## Sus scrofa MAPRE2 (Microtubule-associated protein RP/EB family member 2)

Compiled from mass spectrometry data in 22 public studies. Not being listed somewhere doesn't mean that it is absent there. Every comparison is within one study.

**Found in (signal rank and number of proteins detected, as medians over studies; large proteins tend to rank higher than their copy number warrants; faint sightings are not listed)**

- cerebral cortex [no. 430 of 4600 (1 study)]
- caudate nucleus [no. 540 of 5100 (1 study)]
- blood plasma [no. 380 of 1000 (1 study)]
- lung [no. 770 of 2800 (2 studies, 420 to 1100)]
- left atrium [no. 1200 of 5200 (1 study)]
- left ventricle [no. 1200 of 5000 (1 study)]
- right ventricle [no. 1200 of 5000 (1 study)]
- fermented sausage (Sus scrofa with Lactococcus lactis) [no. 750 of 1900 (1 study)]
- granulosa cells [no. 1000 of 3100 (1 study)]
- proximal colon [no. 1100 of 3500 (1 study)]
- right atrium [no. 1300 of 5200 (1 study)]
- heart [no. 1200 of 2400 (1 study)]
- liver [no. 1900 of 5600 (1 study)]
- peripheral blood mononuclear cells [no. 1500 of 2800 (1 study)]
- oocytes [no. 1200 of 1700 (1 study)]
- airway leukocytes [no. 1400 of 2400 (1 study)]
- ileum [no. 1700 of 3300 (1 study)]
- cecum [no. 1800 of 3500 (1 study)]
- stomach fundus [no. 1500 of 2400 (1 study)]
- pancreatic ductal organoids [no. 2900 of 8300 (1 study)]
- skeletal muscle [no. 1700 of 3000 (1 study)]
- pancreas [no. 2600 of 6500 (2 studies, 2000 to 3200)]
- lung [no. 2100 of 4200 (2 studies, 1600 to 2700)]
- lung lower lobe [no. 1900 of 3200 (1 study)]
- lung upper lobe [no. 1800 of 2900 (1 study)]
- stomach pylorus [no. 2000 of 3000 (1 study)]
- endometrium [no. 2900 of 5100 (1 study)]
- anterior pituitary cells [no. 4200 of 6400 (1 study)]

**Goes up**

- 6 months vs 0 months old, large-body Lijiang pigs, in longissimus dorsi muscle of large-body Lijiang pigs: 2-fold (n=3)

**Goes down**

- Duchenne muscular dystrophy model (DMD exon 52 deletion) vs wild type, in skeletal muscle (tibialis cranialis) of 3.5-month-old pigs: 2.1-fold (n=3)